**Small molecules identified in human breast milk by untargeted reversed-phase LC-MS/MS**

Breast milk from lactating women, some of whom had taken medicines or had particular dietary exposures, was extracted with methanol and water. The extracts were analysed by reversed-phase liquid chromatography with positive-mode tandem mass spectrometry. Compounds were named by matching their fragment spectra to reference libraries, an approach that captures only part of what milk contains.

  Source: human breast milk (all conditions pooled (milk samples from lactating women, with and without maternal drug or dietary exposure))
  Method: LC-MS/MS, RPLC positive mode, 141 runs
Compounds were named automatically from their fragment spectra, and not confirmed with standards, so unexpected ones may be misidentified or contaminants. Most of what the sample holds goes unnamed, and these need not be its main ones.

| molecule | runs found in |
| --- | --- |
| Tryptophan | 64/141 |
| N6-Succinyladenosine | 52/141 |
| N1-Methyl-2-pyridone-5-carboxamide | 36/141 |
| Phenylalanine | 28/141 |
| Glycerophosphocholine | 26/141 |
| Lumichrome | 12/141 |
| Phosphocholine | 11/141 |
| Pantothenic acid | 9/141 |

Glycerophosphocholine and phosphocholine are the water-soluble choline forms typical of human milk. Several other matches are B-vitamin compounds: pantothenic acid, N1-methyl-2-pyridone-5-carboxamide (a breakdown product of niacin) and lumichrome (a breakdown product of riboflavin). Lumichrome also forms when riboflavin is exposed to light, so some of it may have arisen during handling of the samples.